**ampS (Aminopeptidase AmpS) in Bacillus subtilis**

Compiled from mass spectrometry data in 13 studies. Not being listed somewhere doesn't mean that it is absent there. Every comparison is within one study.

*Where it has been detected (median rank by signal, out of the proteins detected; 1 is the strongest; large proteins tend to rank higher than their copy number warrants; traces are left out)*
  spores and germinating cells  rank 340 of 1500 (1 study)
  pellicle biofilm  rank 460 of 2500 (1 study)
  spores  rank 420 of 1500 (2 studies, 400 to 450)
  cultured cells  rank 570 of 1600 (9 studies, middle half 440 to 680)

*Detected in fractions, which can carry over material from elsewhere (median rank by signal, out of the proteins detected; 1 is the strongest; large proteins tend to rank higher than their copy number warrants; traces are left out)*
  cultured cells, soluble fraction  rank 300 of 1700 (1 study)

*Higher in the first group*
  3% ethanol (60 min) vs untreated, in Bacillus subtilis PY79 wild-type cells: 2.8x (n=3)
  3% ethanol (60 min) vs untreated, in stressosome deletion strain, in Bacillus subtilis PY79 cells with clean deletion of rsbRA-rsbS and all other stressosome components: 2.4x (n=3)
  3% ethanol (60 min) vs untreated, in rsbRA/rsbS stop-codon strain, in Bacillus subtilis PY79 cells with stop codons in rsbRA and rsbS and deletion of other stressosome components: 2.5x (n=3)